PC 37:1

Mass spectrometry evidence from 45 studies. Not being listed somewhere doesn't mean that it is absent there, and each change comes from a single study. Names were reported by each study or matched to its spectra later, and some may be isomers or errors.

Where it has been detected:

• liver (Mus musculus) [7 studies]
• blood plasma (Homo sapiens) [5 studies]
• kidney (Mus musculus) [3 studies]
• sciatic nerve (Mus musculus) [3 studies]
• cerebral cortex (Mus musculus) [3 studies]
• blood plasma (Rattus norvegicus) [3 studies]
• Huh-7 Lok cells (Homo sapiens) [2 studies]
• skeletal muscle (Mus musculus) [2 studies]
• basal ganglia (Mus musculus) [2 studies]
• cerebellum (Mus musculus) [2 studies]
• hypothalamus (Mus musculus) [2 studies]
• medulla (Mus musculus) [2 studies]
• midbrain (Mus musculus) [2 studies]
• pons (Mus musculus) [2 studies]
• thalamus (Mus musculus) [2 studies]
• heart (Mus musculus) [2 studies]
• liver (Rattus norvegicus) [2 studies]
• skeletal muscle (Danio rerio) [1 study]
• HEK293 cells (Homo sapiens) [1 study]
• Huh7 cells (Homo sapiens) [1 study]
• blood serum (Homo sapiens) [1 study]
• subcutaneous adipose tissue (Homo sapiens) [1 study]
• 22Rv1 cells (Homo sapiens) [1 study]
• superior frontal grey matter (Homo sapiens) [1 study]
• superior frontal white matter (Homo sapiens) [1 study]
• superior parietal grey matter (Homo sapiens) [1 study]
• superior parietal white matter (Homo sapiens) [1 study]
• HCT116 spheroids (Homo sapiens) [1 study]
• HT-29 spheroids (Homo sapiens) [1 study]
• MIA PaCa-2 cells (Homo sapiens) [1 study]
• frontal cortex (Homo sapiens) [1 study]
• blood (Homo sapiens) [1 study]
• leaf (Lactuca sativa) [1 study]
• adrenal gland (Mus musculus) [1 study]
• brown adipose tissue (Mus musculus) [1 study]
• ear skin (Mus musculus) [1 study]
• eye (Mus musculus) [1 study]
• white adipose tissue (Mus musculus) [1 study]
• retina (Mus musculus) [1 study]
• blood plasma (Mus musculus) [1 study]
• dorsal root ganglion (Mus musculus) [1 study]
• epididymal adipose tissue (Mus musculus) [1 study]
• hippocampus (Mus musculus) [1 study]
• olfactory bulb (Mus musculus) [1 study]
• adipose tissue (Mus musculus) [1 study]
• lung (Mus musculus) [1 study]
• CD8+ T cells (Mus musculus) [1 study]
• mPDAC1 cells (Mus musculus) [1 study]
• pancreatic cancer cells (Mus musculus) [1 study]
• brain (Mus musculus) [1 study]
• leaf (Ocimum basilicum) [1 study]
• aerial parts (Oryza sativa) [1 study]
• supraspinatus muscle (Rattus norvegicus) [1 study]
• blood serum (Rattus norvegicus) [1 study]
• hippocampus (Rattus norvegicus) [1 study]
• gastrocnemius muscle (Rattus norvegicus) [1 study]
• heart (Rattus norvegicus) [1 study]
• kidney (Rattus norvegicus) [1 study]
• lung (Rattus norvegicus) [1 study]
• aerial parts (Solanum melongena) [1 study]

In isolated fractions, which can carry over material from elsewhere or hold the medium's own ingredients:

• frontal cortex, extracellular vesicles (Homo sapiens) [1 study]

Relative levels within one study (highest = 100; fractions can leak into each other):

• Mus musculus: medulla 100, pons 86, thalamus 71, cerebellum 64, down to olfactory bulb 22

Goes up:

• plasma of female mice with experimental autoimmune encephalomyelitis | lauric acid-rich diet vs normal chow, both with vehicle | 3.1× (n=9)
• cerebral cortex of male C57BL/6J mice | aged (112 weeks) vs young (8 weeks) | 1.5× (n=5)

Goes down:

• blood plasma of mice | db/db diabetic vs db/m control | 2.3× (n=5)
• blood plasma of B16F10 melanoma-bearing C57BL/6 mice | SCD inhibitor CAY10566 vs vehicle, both on low oleic acid diet | 3.3× (n=6)
• liver of 8-10 week old male C57BL/6J mice | Fads2 knockout vs wild type | 2.2× (n=3)